Bacteroides thetaiotaomicron BT_2364 SusC homolog

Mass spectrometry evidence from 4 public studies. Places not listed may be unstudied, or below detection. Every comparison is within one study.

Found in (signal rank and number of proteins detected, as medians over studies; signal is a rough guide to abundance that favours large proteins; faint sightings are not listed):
- cultured cells | no. 980 of 2100 (2 studies, 690 to 1300)
- cultured cells (Bacteroides thetaiotaomicron with Agathobacter rectalis) | no. 1400 of 2000 (1 study)

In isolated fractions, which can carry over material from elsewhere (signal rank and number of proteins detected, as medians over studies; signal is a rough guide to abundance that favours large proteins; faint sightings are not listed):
- cultured cells, outer membrane vesicles | no. 60 of 760 (1 study)
- cultured cells, membranes | no. 140 of 3200 (1 study)

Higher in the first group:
- glucose-6-phosphate dehydrogenase (BT1221) deletion vs wild type, in outer membrane vesicles from cultures of Bacteroides thetaiotaomicron VPI-5482: 1.7-fold (n=5)
- ppGpp0 in rokA deletion vs rokA deletion alone, in whole cells of Bacteroides thetaiotaomicron VPI-5482: 2-fold (n=5)

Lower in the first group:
- BT1221 (G6PDH) deletion vs wild type, in whole cells of Bacteroides thetaiotaomicron VPI-5482: 19-fold (n=6)
- rokA (glucokinase) deletion vs wild type, in whole cells of Bacteroides thetaiotaomicron VPI-5482: 14-fold (n=5)
- rokA deletion in ppGpp0 background vs ppGpp0 alone, in whole cells of Bacteroides thetaiotaomicron VPI-5482: 4.3-fold (n=6)